# Tb927.11.14100 – Double RNA-binding domain containing protein 4, Trypanosoma brucei

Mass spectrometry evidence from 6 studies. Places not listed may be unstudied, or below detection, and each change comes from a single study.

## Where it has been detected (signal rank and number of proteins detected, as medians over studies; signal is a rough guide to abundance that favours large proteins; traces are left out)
- bloodstream form  rank 380 of 3900 (1 study)
- cultured cells  rank 690 of 3700 (4 studies, 310 to 810)

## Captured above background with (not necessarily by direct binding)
- eYFP-MVP1 pull-down vs untagged parental control, Triton X-100 low salt, in anti-GFP pull-downs from procyclic-form Trypanosoma brucei brucei cells: 2.1x (n=3)